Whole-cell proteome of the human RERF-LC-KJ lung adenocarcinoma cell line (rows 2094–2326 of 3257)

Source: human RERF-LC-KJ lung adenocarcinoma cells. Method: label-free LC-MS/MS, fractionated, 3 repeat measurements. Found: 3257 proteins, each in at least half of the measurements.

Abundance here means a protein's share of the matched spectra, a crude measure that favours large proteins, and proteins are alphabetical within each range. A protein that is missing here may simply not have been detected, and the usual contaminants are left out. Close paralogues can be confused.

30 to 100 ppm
• ABHD14B
• ABI1
• ACAA2
• ACOT13
• ACTBL2
• ADAM10
• ADPRS
• AGK
• AIP
• ALG5
• ANKRD17
• AP3S1
• APOL2
• AQR
• ARFGAP3
• ARFGEF2
• ATP6AP2
• ATP6V1G1
• ATXN10
• B2M
• B4GALT1
• BABAM1
• BAG1
• BANF1
• BCAP29
• BCAR1
• BLOC1S2
• BLOC1S4
• BRI3BP
• BTAF1
• C8orf33
• CBFB
• CDK4
• CDKN2A
• CENPV
• CETN2
• CFAP20
• CHLSN
• CHMP6
• CIB1
• CISD2
• CNP
• COA3
• COG1
• COG5
• COG6
• CPM
• CRIP1
• CS
• CTSL
• CUSTOS
• CWC15
• CWF19L1
• CYBRD1
• DAZAP1
• DCAF8
• DCTN4
• DDX27
• DERA
• DHCR7
• DHTKD1
• DMAC2L
• DNAJC8
• DPY30
• DUSP12
• DYNC1LI1
• DYNLRB1
• EGLN1
• EIF4EBP1
• EMC7
• EMG1
• EML4
• EPN1
• ERC1
• ESRP1
• ETFDH
• EXOSC1
• EXOSC7
• FAM168A
• FAM98A
• FAM98B
• FERMT2
• FKBP9
• FTH1
• FTSJ3
• GCLC
• GGPS1
• GLTP
• GMDS
• GMPPB
• GNG12
• GNL1
• GOLPH3L
• H1-10
• HCCS
• HDAC1
• HECTD1
• HMGB2
• HMGCS1
• IMPA1
• IRS2
• ISCU
• ITCH
• IWS1
• KLHL22
• LAMP2
• LDAH
• LEMD3
• LGALS1
• LIG3
• LIN7C
• LSM8
• LYPLA1
• LYPLA2
• LZIC
• MAP1S
• MAP2K2
• MBNL1
• MCMBP
• MFF
• MIEN1
• MLF2
• MMGT1
• MOB1A
• MRPL19
• MRPL23
• MRPL39
• MRPS11
• MRPS2
• MRPS35
• MTHFD1L
• MTOR
• MYCBP
• NCBP3
• NCEH1
• NDUFB4
• NDUFB6
• NDUFC2
• NFU1
• NIPSNAP2
• NTPCR
• NUBP1
• NUBPL
• NUDT9
• NUP88
• OARD1
• PABPN1
• PBDC1
• PCBD1
• PCYT1A
• PDCD4
• PDHA1
• PFN2
• PIP4K2C
• PLEKHF1
• PLRG1
• POLE4
• PPIL3
• PPP1R18
• PPP3CA
• PPP4R3A
• PPP6R2
• PRSS23
• PSAP
• PSMB8
• PURA
• PVR
• Q6ZSR9 Uncharacterized protein FLJ45252
• RAB12
• RAB9A
• RABGGTB
• RBM28
• RCC1
• RCOR1
• RHOF
• RIMOC1
• RNF181
• RPA3
• RRP12
• RUFY1
• SAR1B
• SCYL2
• SEL1L
• SEPTIN11
• SEPTIN5
• SERF2
• SETD7
• SF3B6
• SKIC8
• SLC25A22
• SLC30A7
• SLC44A2
• SMARCA1
• SPATS2L
• SQSTM1
• SRSF5
• ST3GAL4
• STK26
• STRN
• STX8
• STXBP2
• SUMF1
• SYAP1
• SYNRG
• TACO1
• TARS2
• TBC1D2
• TBC1D23
• TBC1D9B
• TBCD
• TFB2M
• THUMPD1
• TMED1
• TMEM70
• TMUB1
• TPR
• TRA2B
• TRAPPC3
• TRIM16
• TRMT112
• TRMT6
• TTBK1
• TUBGCP2
• TUFT1
• TXNL1
• TXNRD2
• UBXN7
• UQCC1
• WASH2P
• WDR55
• YTHDF1
• ZNRF2
• ZRANB2